== Rattus norvegicus Lrrfip2, Leucine-rich repeat flightless-interacting protein 2 ==

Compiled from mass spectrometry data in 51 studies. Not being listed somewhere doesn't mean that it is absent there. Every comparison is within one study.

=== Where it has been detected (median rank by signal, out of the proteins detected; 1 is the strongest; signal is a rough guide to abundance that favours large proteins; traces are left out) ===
  cardiomyocytes	no. 1200 of 4700 (2 studies, 1100 to 1400)
  spleen	no. 1200 of 2600 (1 study)
  nucleus accumbens	no. 1800 of 5900 (2 studies, 850 to 2800)
  INS-1 832/13 cells	no. 1400 of 3200 (1 study)
  atrial cardiomyocytes	no. 1700 of 4400 (1 study)
  heart	no. 1200 of 2100 (9 studies, middle half 1200 to 1700)
  testis	no. 1500 of 2900 (3 studies, 1200 to 2600)
  glomerulus	no. 2200 of 6200 (1 study)
  INS-1 cells	no. 2100 of 5000 (1 study)
  heart left ventricle	no. 1700 of 3300 (4 studies, 1000 to 2400)
  spermatids	no. 2000 of 4200 (1 study)
  liver	no. 1800 of 3400 (6 studies, 1200 to 3900)
  primitive heart tube	no. 2600 of 7100 (1 study)
  heart ventricle	no. 1500 of 2100 (1 study)
  PC12 cells	no. 1900 of 3600 (1 study)
  cerebellum molecular layer	no. 2300 of 5100 (1 study)
  spermatocytes	no. 2200 of 4300 (1 study)
  cortical neurons	no. 2200 of 4700 (1 study)
  spinal cord	no. 2500 of 5500 (2 studies, 1100 to 3900)
  lateral septum	no. 2100 of 3800 (1 study)
  cerebellar white matter	no. 2400 of 4900 (1 study)
  heart primordium	no. 3100 of 7200 (1 study)
  kidney	no. 3100 of 7300 (3 studies, 1800 to 3900)
  kidney tubules	no. 2800 of 5900 (1 study)
  hippocampus	no. 2800 of 5600 (5 studies, 2000 to 4600)
  bone marrow mesenchymal stromal cells	no. 3300 of 7300 (1 study)
  NR8383 cells	no. 3100 of 6000 (1 study)
  lung	no. 3000 of 5100 (3 studies, 1300 to 4400)
  INS-1E cells	no. 4300 of 10000 (1 study)
  cultured neuronal cells	no. 3500 of 6300 (1 study)
  left atrium	no. 3300 of 5600 (1 study)
  Sertoli cells	no. 3000 of 4400 (1 study)
  right atrium	no. 3600 of 5700 (1 study)
  neurointermediate lobe of pituitary	no. 4000 of 7400 (2 studies, 3900 to 4200)

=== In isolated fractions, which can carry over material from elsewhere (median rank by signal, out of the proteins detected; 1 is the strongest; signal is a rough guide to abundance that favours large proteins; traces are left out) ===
  spermatids, manchette	no. 290 of 1700 (1 study)
  INS-1E cells, nucleus	no. 1600 of 9300 (1 study)

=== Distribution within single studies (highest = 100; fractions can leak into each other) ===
  left atrium 100, right atrium 81, right ventricle 28, left ventricle 14
  fractions of INS-1E cells: nucleus 100, cytoplasm 39, membranes 26, whole 16

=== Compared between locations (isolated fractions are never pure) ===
  Rattus norvegicus INS-1E cells; cytoplasm vs total lysate: 1.7-fold higher (n=3)
  Rattus norvegicus INS-1E cells; nucleus vs total lysate: 5-fold higher (n=3)
  heart tissue of rats; left atrium vs left ventricle: 6.9-fold higher (n=3)
  heart tissue of rats; right atrium vs right ventricle: 2.5-fold higher (n=3)
  Rattus norvegicus; testis vs liver, both fresh frozen: 2.8-fold higher (n=4)
  Rattus norvegicus; testis vs kidney: 3-fold higher (n=4)

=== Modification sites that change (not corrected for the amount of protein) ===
  S125 phosphorylation (Q4V7E8): differentiated rat L6 myotubes; hyperosmotic stress vs untreated: 4.6-fold lower (n=3)
  S128 phosphorylation (Q4V7E8): differentiated rat L6 myotubes; TPA vs untreated: 5.6-fold lower (n=3)
  S133 phosphorylation (Q4V7E8): differentiated rat L6 myotubes; hyperosmotic stress vs untreated: 1.6-fold lower (n=3)
  T136 phosphorylation (Q4V7E8): differentiated rat L6 myotubes; hyperosmotic stress vs untreated: 3.1-fold lower (n=3)